Fjoh_4766, Ferritin, Dps family protein in Flavobacterium johnsoniae

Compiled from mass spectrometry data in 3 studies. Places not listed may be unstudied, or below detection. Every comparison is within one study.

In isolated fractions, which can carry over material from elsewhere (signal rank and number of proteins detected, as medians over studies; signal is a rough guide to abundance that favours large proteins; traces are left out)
- cultured cells, outer membrane; rank 160 of 1800 (1 study)
- cultured cells, membranes; rank 240 of 1600 (1 study)
- cultured cells, soluble fraction; rank 410 of 2400 (1 study)